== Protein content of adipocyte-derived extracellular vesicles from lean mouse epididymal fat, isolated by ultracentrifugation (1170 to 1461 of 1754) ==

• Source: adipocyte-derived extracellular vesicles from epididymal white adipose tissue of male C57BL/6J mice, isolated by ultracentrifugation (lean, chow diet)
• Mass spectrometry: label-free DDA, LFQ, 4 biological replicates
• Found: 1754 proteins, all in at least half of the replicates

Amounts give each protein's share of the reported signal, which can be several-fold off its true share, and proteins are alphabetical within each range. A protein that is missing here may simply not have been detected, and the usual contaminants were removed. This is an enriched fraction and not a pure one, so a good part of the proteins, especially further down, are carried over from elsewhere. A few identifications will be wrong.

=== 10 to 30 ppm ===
Gene name	Protein id	Name	Usual location
Abca8b	Q8K440	ABC-type organic anion transporter ABCA8B	cell membrane and basolateral cell membrane
Abcb8	Q9CXJ4	Mitochondrial potassium channel ATP-binding subunit	mitochondrion
Abhd13	Q80UX8	Protein ABHD13	membrane
Aco1	P28271	Cytoplasmic aconitate hydratase	cytoplasm and cytosol
Acot9/Acot10	Q9R0X4	Acyl-coenzyme A thioesterase 9, mitochondrial	mitochondrion
Acvr1c	Q8K348	Activin receptor type-1C	cell membrane
Adam17	Q9Z0F8	Disintegrin and metalloproteinase domain-containing protein 17	cell membrane and secreted
Adam9	Q61072	Disintegrin and metalloproteinase domain-containing protein 9	cell membrane
Adgrf5	G5E8Q8	Adhesion G protein-coupled receptor F5	cell membrane
Adhfe1	Q8R0N6	Hydroxyacid-oxoacid transhydrogenase, mitochondrial	mitochondrion
Agk	Q9ESW4	Acylglycerol kinase, mitochondrial	mitochondrion
Ahcy	P50247	Adenosylhomocysteinase	cytoplasm and melanosome
Ahsg	P29699	Alpha-2-HS-glycoprotein	secreted
Ak3	Q9WTP7	GTP:AMP phosphotransferase AK3, mitochondrial	mitochondrion
Akap4	Q60662	A-kinase anchor protein 4	cell projection and cilium
Akr1a1	Q9JII6	Aldo-keto reductase family 1 member A1	cytoplasm and cytosol
Akr1b1	P45376	Aldo-keto reductase family 1 member B1	cytoplasm
Akr1b8	P45377	Aldose reductase-related protein 2	cytoplasm
Aldh1a7	O35945	Aldehyde dehydrogenase, cytosolic 1	cytoplasm
Alox5ap	P30355	Arachidonate 5-lipoxygenase-activating protein	nucleus and endoplasmic reticulum
Alpl	P09242	Alkaline phosphatase, tissue-nonspecific isozyme	cell membrane and extracellular vesicle membrane
Amfr	Q9R049	E3 ubiquitin-protein ligase AMFR	endoplasmic reticulum
Angptl4	Q9Z1P8	Angiopoietin-related protein 4	secreted and extracellular space
Ap1m1	P35585	AP-1 complex subunit mu-1	Golgi and cytoplasmic vesicle
Ap2a1	P17426	AP-2 complex subunit alpha-1	cell membrane and membrane
Ap3b1	Q9Z1T1	AP-3 complex subunit beta-1	cytoplasmic vesicle and clathrin-coated vesicle membrane
Arhgap1	Q5FWK3	Rho GTPase-activating protein 1	cytoplasm
Arl1	P61211	ADP-ribosylation factor-like protein 1	Golgi and membrane
Arsb	P50429	Arylsulfatase B	lysosome and cell surface
Asl	Q91YI0	Argininosuccinate lyase	
Atl2	Q6PA06	Atlastin-2	endoplasmic reticulum
Atp6ap1	Q9R1Q9	V-type proton ATPase subunit S1	endoplasmic reticulum and cytoplasmic vesicle
Atp9b	P98195	Probable phospholipid-transporting ATPase IIB	Golgi
B3galt6	Q91Z92	Beta-1,3-galactosyltransferase 6	Golgi
B4gat1	Q8BWP8	Beta-1,4-glucuronyltransferase 1	Golgi
Bcap29	Q61334	B-cell receptor-associated protein 29	endoplasmic reticulum
Bcat2	O35855	Branched-chain-amino-acid aminotransferase, mitochondrial	mitochondrion
Bckdha	P50136	2-oxoisovalerate dehydrogenase subunit alpha, mitochondrial	mitochondrion
Bgn	P28653	Biglycan	secreted and extracellular space
Bltp2	Q5SYL3	Bridge-like lipid transfer protein family member 2	cell membrane and endoplasmic reticulum
Bphl	Q8R164	Serine hydrolase BPHL	mitochondrion
Bst1	Q64277	ADP-ribosyl cyclase/cyclic ADP-ribose hydrolase 2	cell membrane
Bst2	Q8R2Q8	Bone marrow stromal antigen 2	Golgi and cell membrane
Ca5b	Q9QZA0	Carbonic anhydrase 5B, mitochondrial	mitochondrion
Capns1	O88456	Calpain small subunit 1	cytoplasm and cell membrane
Capzb	P47757	F-actin-capping protein subunit beta	cytoplasm and cytoskeleton
Ccdc90b	Q8C3X2	Coiled-coil domain-containing protein 90B, mitochondrial	mitochondrion
Cct2	P80314	T-complex protein 1 subunit beta	cytoplasm
Cct3	P80318	T-complex protein 1 subunit gamma	cytoplasm
Cct4	P80315	T-complex protein 1 subunit delta	cytoplasm and melanosome
Cd44	P15379	CD44 antigen	cell membrane and cell projection
Cds2	Q99L43	Phosphatidate cytidylyltransferase 2	endoplasmic reticulum
Cfb	P04186	Complement factor B	secreted and cell surface
Chchd6	Q91VN4	MICOS complex subunit Mic25	mitochondrion
Chmp1b1/Chmp1b2	Q99LU0	Charged multivesicular body protein 1B1	cytoplasm and cytosol
Chst1	Q9EQC0	Carbohydrate sulfotransferase 1	Golgi
Ciao1	Q99KN2	Probable cytosolic iron-sulfur protein assembly protein CIAO1	cytoplasm
Cib1	Q9Z0F4	Calcium and integrin-binding protein 1	membrane and cell membrane
Clic1	Q9Z1Q5	Chloride intracellular channel protein 1	nucleus and cytoplasm
Clic4	Q9QYB1	Chloride intracellular channel protein 4	cytoplasm and cytoskeleton
Cma1	P21844	Chymase	secreted and cytoplasmic granule
Cndp2	Q9D1A2	Cytosolic non-specific dipeptidase	cytoplasm
Col15a1	O35206	Collagen alpha-1(XV) chain	secreted and extracellular space
Col4a1	P02463	Collagen alpha-1(IV) chain	secreted and extracellular space
Copb2	O55029	Coatomer subunit beta'	cytoplasm and cytosol
Cpq	Q9WVJ3	Carboxypeptidase Q	endoplasmic reticulum and Golgi
Cspg4	Q8VHY0	Chondroitin sulfate proteoglycan 4	cell membrane and apical cell membrane
Ctsl	P06797	Procathepsin L	lysosome and apical cell membrane
Ctsz	Q9WUU7	Cathepsin Z	lysosome
Cxadr	P97792	Coxsackievirus and adenovirus receptor homolog	cell membrane and basolateral cell membrane
Cyb5d2	Q5SSH8	Neuferricin	secreted
Cybb	Q61093	NADPH oxidase 2	cell membrane
Cycs	P62897	Cytochrome c, somatic	mitochondrion
Cyfip1	Q7TMB8	Cytoplasmic FMR1-interacting protein 1	cytoplasm and perinuclear region
Cygb	Q9CX80	Cytoglobin	cytoplasm and nucleus
Cyp2s1	Q9DBX6	Cytochrome P450 2S1	endoplasmic reticulum and microsome membrane
Ddx1	Q91VR5	ATP-dependent RNA helicase DDX1	nucleus and cytoplasm
Dgat2	Q9DCV3	Diacylglycerol O-acyltransferase 2	endoplasmic reticulum and lipid droplet
Dhrsx	Q8VBZ0	Polyprenol dehydrogenase	lipid droplet and secreted
Dlg1	Q811D0	Disks large homolog 1	cell membrane and basolateral cell membrane
Dnaja2	Q9QYJ0	DnaJ homolog subfamily A member 2	membrane
Dnajc10	Q9DC23	DnaJ homolog subfamily C member 10	endoplasmic reticulum
Dnajc16	Q80TN4	DnaJ homolog subfamily C member 16	endoplasmic reticulum
Dnajc25	A2ALW5	DnaJ homolog subfamily C member 25	membrane
Dock7	Q8R1A4	Dedicator of cytokinesis protein 7	cell projection and axon
Dolpp1	Q9JMF7	Dolichyldiphosphatase 1	endoplasmic reticulum
Echs1	Q8BH95	Enoyl-CoA hydratase, mitochondrial	mitochondrion
Eepd1	Q3TGW2	Endonuclease/exonuclease/phosphatase family domain-containing protein 1	
Efr3a	Q8BG67	Protein EFR3 homolog A	cell membrane and cytoplasm
Eif2s3x/Eif2s3y	Q9Z0N1	Eukaryotic translation initiation factor 2 subunit 3, X-linked	cytoplasm and cytosol
Eif3c	Q8R1B4	Eukaryotic translation initiation factor 3 subunit C	cytoplasm
Eif3f	Q9DCH4	Eukaryotic translation initiation factor 3 subunit F	cytoplasm
Eif3l	Q8QZY1	Eukaryotic translation initiation factor 3 subunit L	cytoplasm
Eif5a/Eif5a2	P63242	Eukaryotic translation initiation factor 5A-1	cytoplasm and nucleus
Eif6	O55135	Eukaryotic translation initiation factor 6	cytoplasm and nucleus
Emilin2	Q8K482	EMILIN-2	secreted and extracellular space
Entpd1	P55772	Ectonucleoside triphosphate diphosphohydrolase 1	membrane and caveola
Entpd4	Q9DBT4	Ectonucleoside triphosphate diphosphohydrolase 4	cytoplasmic vesicle and autophagosome membrane
Eogt	Q8BYW9	EGF domain-specific O-linked N-acetylglucosamine transferase	endoplasmic reticulum
Epcam	Q99JW5	Epithelial cell adhesion molecule	lateral cell membrane and cell junction
Epx	P49290	Eosinophil peroxidase	cytoplasmic granule
Esd	Q9R0P3	S-formylglutathione hydrolase	cytoplasm and cytoplasmic vesicle
F11r	O88792	Junctional adhesion molecule A	cell junction and tight junction
Fabp5	Q05816	Fatty acid-binding protein 5	cytoplasm and nucleus
Fam3a	Q9D8T0	Protein FAM3A	secreted
Fbll1/Fbl	Q80WS3	RNA 2'-O-methyltransferase FBLL1	nucleus and nucleolus
Fermt2	Q8CIB5	Fermitin family homolog 2	cytoplasm and cell cortex
Fhl1	P97447	Four and a half LIM domains protein 1	cytoplasm and nucleus
Fkbp7	O54998	Peptidyl-prolyl cis-trans isomerase FKBP7	endoplasmic reticulum
Galnt1	O08912	Polypeptide N-acetylgalactosaminyltransferase 1	Golgi and secreted
Galnt3	P70419	Polypeptide N-acetylgalactosaminyltransferase 3	Golgi
Gda	Q9R111	Guanine deaminase	
Gfer	P56213	FAD-linked sulfhydryl oxidase ALR	mitochondrion
Ghr	P16882	Growth hormone receptor	cell membrane and secreted
Glod4	Q9CPV4	Glyoxalase domain-containing protein 4	mitochondrion
Gnpat	P98192	Dihydroxyacetone phosphate acyltransferase	peroxisome
Golm1	Q91XA2	Golgi membrane protein 1	Golgi
Got2	P05202	Aspartate aminotransferase, mitochondrial	mitochondrion and cell membrane
Gpr108	Q91WD0	Protein GPR108	Golgi
Gpx1	P11352	Glutathione peroxidase 1	cytoplasm and mitochondrion
Grhpr	Q91Z53	Glyoxylate reductase/hydroxypyruvate reductase	
H2-Eb1	P04230	H-2 class II histocompatibility antigen, E-B beta chain	membrane
H2ac21	Q64522	Histone H2A type 2-B	nucleus and chromosome
Hal	P35492	Histidine ammonia-lyase	
Hnrnpa2b1	O88569	Heterogeneous nuclear ribonucleoproteins A2/B1	nucleus and nucleoplasm
Hnrnpk	P61979	Heterogeneous nuclear ribonucleoprotein K	cytoplasm and nucleus
Hp1bp3	Q3TEA8	Heterochromatin protein 1-binding protein 3	nucleus and chromosome
Hs2st1	Q8R3H7	Heparan sulfate 2-O-sulfotransferase 1	Golgi
Hsd17b10	O08756	3-hydroxyacyl-CoA dehydrogenase type-2	mitochondrion
Hspa12b	Q9CZJ2	Heat shock 70 kDa protein 12B	
Hspa1a/Hspa1b	Q61696	Heat shock 70 kDa protein 1A	cytoplasm and nucleus
Igkv5-39	A0A075B5M7	Immunoglobulin kappa variable 5-39	
Igsf8	Q8R366	Immunoglobulin superfamily member 8	cell membrane
Ilk	O55222	Scaffold protein ILK	cell junction and focal adhesion
Irgm1	Q60766	Immunity-related GTPase family M protein 1	Golgi and cell membrane
Ist1	Q9CX00	IST1 homolog	cytoplasmic vesicle and cytoplasm
Itgax	Q9QXH4	Integrin alpha-X	membrane
Itgb3	O54890	Integrin beta-3	cell membrane and cell projection
Itih5	Q8BJD1	Inter-alpha-trypsin inhibitor heavy chain H5	secreted
Kiaa0319l	Q8K135	Dyslexia-associated protein KIAA0319-like protein	cytoplasmic granule membrane and Golgi
Krt19	P19001	Keratin, type I cytoskeletal 19	
Lap3	Q9CPY7	Cytosol aminopeptidase	cytoplasm
Ldah	Q8BVA5	Lipid droplet-associated hydrolase	lipid droplet and endoplasmic reticulum
Lemd2	Q6DVA0	LEM domain-containing protein 2	nucleus and cytoplasm
Lgals12	Q91VD1	Galectin-12	nucleus
Lgals9	O08573	Galectin-9	cytoplasm and nucleus
Lmbrd2	Q8C561	G-protein coupled receptor-associated protein LMBRD2	cell membrane
Lrg1	Q91XL1	Leucine-rich HEV glycoprotein	
Lrrc8a	Q80WG5	Volume-regulated anion channel subunit LRRC8A	cell membrane and lysosome
Mamdc2	Q8CG85	MAM domain-containing protein 2	secreted and extracellular space
Man1a2	P39098	Mannosyl-oligosaccharide 1,2-alpha-mannosidase IB	Golgi
Man1b1	A2AJ15	Endoplasmic reticulum mannosyl-oligosaccharide 1,2-alpha-mannosidase	endoplasmic reticulum
Mapk3	Q63844	Mitogen-activated protein kinase 3	cytoplasm and nucleus
Mccc2	Q3ULD5	Methylcrotonoyl-CoA carboxylase beta chain, mitochondrial	mitochondrion
Mecr	Q9DCS3	Enoyl-[acyl-carrier-protein] reductase, mitochondrial	mitochondrion
Mgat4b	Q812F8	Alpha-1,3-mannosyl-glycoprotein 4-beta-N-acetylglucosaminyltransferase B	Golgi
Mospd1	Q8VEL0	Motile sperm domain-containing protein 1	endoplasmic reticulum and Golgi
Mpc1	P63030	Mitochondrial pyruvate carrier 1	mitochondrion
Mpp1	P70290	55 kDa erythrocyte membrane protein	cell membrane and cell projection
Mrpl42	Q9CPV3	Large ribosomal subunit protein mL42	mitochondrion
Mrps26	Q80ZS3	Small ribosomal subunit protein mS26	mitochondrion
Mrps7	Q80X85	Small ribosomal subunit protein uS7m	mitochondrion
Mrps9	Q9D7N3	Small ribosomal subunit protein uS9m	mitochondrion
Msln	Q61468	Mesothelin	cell membrane and Golgi
Mst1r	Q62190	Macrophage-stimulating protein receptor	membrane
Mtch1	Q791T5	Mitochondrial carrier homolog 1	mitochondrion
Mtnd4	P03911	NADH-ubiquinone oxidoreductase chain 4	mitochondrion
Mup11/Mup6/Mup18/…	P04938	Major urinary protein 11	secreted
Myl10	A0A0G2JDZ4	Myosin, light chain 10, regulatory	
Myorg	Q69ZQ1	Myogenesis-regulating glycosidase	nucleus and endoplasmic reticulum
Napg	Q9CWZ7	Gamma-soluble NSF attachment protein	membrane and Golgi
Ndc1	Q8VCB1	Nucleoporin NDC1	nucleus and nuclear pore complex
Ndrg1	Q62433	Protein NDRG1	cytoplasm and cytosol
Ndrg2	Q9QYG0	Protein NDRG2	cytoplasm and perinuclear region
Ndufb6	Q3UIU2	NADH dehydrogenase [ubiquinone] 1 beta subcomplex subunit 6	mitochondrion
Ndufb9	Q9CQJ8	NADH dehydrogenase [ubiquinone] 1 beta subcomplex subunit 9	mitochondrion
Ndufv2	Q9D6J6	NADH dehydrogenase [ubiquinone] flavoprotein 2, mitochondrial	mitochondrion
Ndufv3	Q3U422	NADH:ubiquinone oxidoreductase core subunit V3	
Nherf2	Q9JHL1	Na(+)/H(+) exchange regulatory cofactor NHE-RF2	endomembrane system and nucleus
Nipsnap2	O55126	Protein NipSnap homolog 2	mitochondrion and cytoplasm
Npm1	Q61937	Nucleophosmin	nucleus and nucleolus
Npr1	P18293	Atrial natriuretic peptide receptor 1	membrane
Npr2	Q6VVW5	Atrial natriuretic peptide receptor 2	cell membrane
Nras	P08556	GTPase NRas	cell membrane and Golgi
Nrp1	P97333	Neuropilin-1	mitochondrion and cell membrane
Nudt7	Q99P30	Peroxisomal coenzyme A diphosphatase NUDT7	peroxisome
Oat	P29758	Ornithine aminotransferase, mitochondrial	mitochondrion
Oxct1	Q9D0K2	Succinyl-CoA:3-ketoacid coenzyme A transferase 1, mitochondrial	mitochondrion
P2rx7	Q9Z1M0	P2X purinoceptor 7	cell membrane
Parva	Q9EPC1	Alpha-parvin	cell junction and focal adhesion
Pcmt1	P23506	Protein-L-isoaspartate(D-aspartate) O-methyltransferase	cytoplasm and cytosol
Pde3b	Q61409	cGMP-inhibited 3',5'-cyclic phosphodiesterase 3B	membrane
Pef1	Q8BFY6	Peflin	cytoplasm and endoplasmic reticulum
Pfkl	P12382	ATP-dependent 6-phosphofructokinase, liver type	cytoplasm
Pi4ka	E9Q3L2	Phosphatidylinositol 4-kinase alpha	cytoplasm and cell membrane
Pigo	Q9JJI6	GPI ethanolamine phosphate transferase 3, catalytic subunit	endoplasmic reticulum
Pigw	Q8C398	Glucosaminyl-phosphatidylinositol-acyltransferase PIGW	endoplasmic reticulum
Pitpnb	P53811	Phosphatidylinositol transfer protein beta isoform	Golgi and endoplasmic reticulum
Plaat3	Q8R3U1	Phospholipase A and acyltransferase 3	cell membrane and cytoplasm
Plgrkt	Q9D3P8	Plasminogen receptor (KT)	cell membrane
Pls3	Q99K51	Plastin-3	cytoplasm
Pltp	P55065	Phospholipid transfer protein	secreted and nucleus
Plxna1	P70206	Plexin-A1	cell membrane
Pomgnt1	Q91X88	Protein O-linked-mannose beta-1,2-N-acetylglucosaminyltransferase 1	Golgi
Pomgnt2	Q8BW41	Protein O-linked-mannose beta-1,4-N-acetylglucosaminyltransferase 2	endoplasmic reticulum
Ppt1	O88531	Palmitoyl-protein thioesterase 1	lysosome and secreted
Prelp	Q9JK53	Prolargin	secreted and extracellular space
Psat1	Q99K85	Phosphoserine aminotransferase	
Psen2/Psen1	Q61144	Presenilin-2	endoplasmic reticulum and Golgi
Psma2	P49722	Proteasome subunit alpha type-2	cytoplasm and nucleus
Psmb3	Q9R1P1	Proteasome subunit beta type-3	cytoplasm and nucleus
Psmb8	P28063	Proteasome subunit beta type-8	cytoplasm and nucleus
Psmc4	P54775	26S proteasome regulatory subunit 6B	cytoplasm and nucleus
Psmd1	Q3TXS7	26S proteasome non-ATPase regulatory subunit 1	
Psmd11	Q8BG32	26S proteasome non-ATPase regulatory subunit 11	
Psmd2	Q8VDM4	26S proteasome non-ATPase regulatory subunit 2	
Psmd6	Q99JI4	26S proteasome non-ATPase regulatory subunit 6	
Psme1	P97371	Proteasome activator complex subunit 1	
Ptgr3	Q8BGC4	Prostaglandin reductase-3	peroxisome
Ptpra	P18052	Receptor-type tyrosine-protein phosphatase alpha	cell membrane and cell junction
Ptprd	Q64487	Receptor-type tyrosine-protein phosphatase delta	membrane
Pxdn	Q3UQ28	Peroxidasin homolog	secreted and extracellular space
Qsox1	Q8BND5	Sulfhydryl oxidase 1	Golgi and secreted
Ran	P62827	GTP-binding nuclear protein Ran	nucleus and cytoplasm
Rdh14	Q9ERI6	Retinol dehydrogenase 14	
Rnh1	Q91VI7	Ribonuclease inhibitor	cytoplasm and nucleus
Rock2	P70336	Rho-associated protein kinase 2	cytoplasm and cell membrane
Rpl22	P67984	Large ribosomal subunit protein eL22	cytoplasm
Rpl38	Q9JJI8	Large ribosomal subunit protein eL38	cytoplasm
Rps6ka3/Rps6ka1	P18654	Ribosomal protein S6 kinase alpha-3	nucleus and cytoplasm
S100a4	P07091	Protein S100-A4	secreted and nucleus
Sar1a	P36536	Small COPII coat GTPase SAR1A	endoplasmic reticulum and Golgi
Saraf	Q8R3Q0	Store-operated calcium entry-associated regulatory factor	endoplasmic reticulum
Scamp1	Q8K021	Secretory carrier-associated membrane protein 1	Golgi and recycling endosome membrane
Scara5	Q8K299	Scavenger receptor class A member 5	cell membrane
Sdf2l1	Q9ESP1	Stromal cell-derived factor 2-like protein 1	endoplasmic reticulum
Sec61a2	Q9JLR1	Protein transport protein Sec61 subunit alpha isoform 2	endoplasmic reticulum
Septin11	Q8C1B7	Septin-11	cytoplasm and cytoskeleton
Septin2	P42208	Septin-2	cytoplasm and cytoskeleton
Serinc1	Q9QZI8	Serine incorporator 1	endoplasmic reticulum
Serinc3	Q9QZI9	Serine incorporator 3	cell membrane and Golgi
Serpinb1a	Q9D154	Leukocyte elastase inhibitor A	secreted and cytoplasm
Sirpa	P97797	Tyrosine-protein phosphatase non-receptor type substrate 1	membrane
Slc12a7	Q9WVL3	Solute carrier family 12 member 7	cell membrane
Slc25a22/Slc25a18	Q9D6M3	Mitochondrial glutamate carrier 1	mitochondrion
Slc25a24	Q8BMD8	Mitochondrial adenyl nucleotide antiporter SLC25A24	mitochondrion
Slc25a35	Q5SWT3	Solute carrier family 25 member 35	mitochondrion
Slc29a1	Q9JIM1	Equilibrative nucleoside transporter 1	basolateral cell membrane and apical cell membrane
Slc30a5	Q8R4H9	Proton-coupled zinc antiporter SLC30A5	Golgi and cytoplasmic vesicle
Slc35a3	Q8R1T4	UDP-N-acetylglucosamine transporter	Golgi
Slc44a4	Q91VA1	Choline transporter-like protein 4	membrane and apical cell membrane
Smpd3	Q9JJY3	Sphingomyelin phosphodiesterase 3	Golgi and cell membrane
Snap29	Q9ERB0	Synaptosomal-associated protein 29	cytoplasm and Golgi
Sntb1	Q99L88	Beta-1-syntrophin	cell membrane and sarcolemma
Sod2	P09671	Superoxide dismutase [Mn], mitochondrial	mitochondrion
Spcs1	Q9D958	Signal peptidase complex subunit 1	endoplasmic reticulum
Sppl2a	Q9JJF9	Signal peptide peptidase-like 2A	late endosome membrane and lysosome
Spryd7	Q3TFQ1	SPRY domain-containing protein 7	
Ssr3	Q9DCF9	Translocon-associated protein subunit gamma	endoplasmic reticulum
St3gal1	P54751	CMP-N-acetylneuraminate-beta-galactosamide-alpha-2,3-sialyltransferase 1	Golgi and secreted
St3gal2	Q11204	CMP-N-acetylneuraminate-beta-galactosamide-alpha-2,3-sialyltransferase 2	Golgi and secreted
Stx12	Q9ER00	Syntaxin-12	endosome membrane and Golgi
Stx4	P70452	Syntaxin-4	cell membrane and cell projection
Suclg1	Q9WUM5	Succinate--CoA ligase [ADP/GDP-forming] subunit alpha, mitochondrial	mitochondrion
Tap1	P21958	Antigen peptide transporter 1	endoplasmic reticulum
Tbxas1	P36423	Thromboxane-A synthase	endoplasmic reticulum
Tcirg1	Q9JHF5	V-type proton ATPase subunit a	
Tcp1	P11983	T-complex protein 1 subunit alpha	cytoplasm and cytosol
Timm21	Q8CCM6	Mitochondrial import inner membrane translocase subunit Tim21	mitochondrion
Timm50	Q9D880	Mitochondrial import inner membrane translocase subunit TIM50	mitochondrion
Tinagl1	Q99JR5	Tubulointerstitial nephritis antigen-like	secreted
Tmem165	P52875	Putative divalent cation/proton antiporter TMEM165	Golgi
Tmem175	Q9CXY1	Endosomal/lysosomal proton channel TMEM175	endosome membrane and lysosome
Tmem63a	Q91YT8	Mechanosensitive cation channel TMEM63A	lysosome and early endosome membrane
Tmem63b	Q3TWI9	Mechanosensitive cation channel TMEM63B	cell membrane and endoplasmic reticulum
Tmem87a	Q8BXN9	Transmembrane protein 87A	cell membrane and Golgi
Tmem87b	Q8BKU8	Transmembrane protein 87B	Golgi
Tns1	E9Q0S6	Tensin-1	cell surface and cell junction
Tpm3	P21107	Tropomyosin alpha-3 chain	cytoplasm and cytoskeleton
Tpt1	P63028	Translationally-controlled tumor protein	cytoplasm
Trappc12	Q8K2L8	Trafficking protein particle complex subunit 12	endoplasmic reticulum and nucleus
Trappc2l	Q9JME7	Trafficking protein particle complex subunit 2-like protein	cytoplasm and perinuclear region
Trappc4	Q9ES56	Trafficking protein particle complex subunit 4	postsynaptic cell membrane and Golgi
Trappc5	Q9CQA1	Trafficking protein particle complex subunit 5	Golgi and endoplasmic reticulum
Trim28	Q62318	Transcription intermediary factor 1-beta	nucleus
Tubb5	P99024	Tubulin beta-5 chain	cytoplasm and cytoskeleton
Uxs1	Q91XL3	UDP-glucuronic acid decarboxylase 1	Golgi
Vldlr	P98156	Very low-density lipoprotein receptor	membrane and clathrin-coated pit
Vps26a	P40336	Vacuolar protein sorting-associated protein 26A	cytoplasm and endosome membrane
Vwa5a	Q99KC8	von Willebrand factor A domain-containing protein 5A	
Xpnpep2	B1AVD1	Xaa-Pro aminopeptidase 2	cell membrane
Xpo1	Q6P5F9	Exportin-1	cytoplasm and nucleus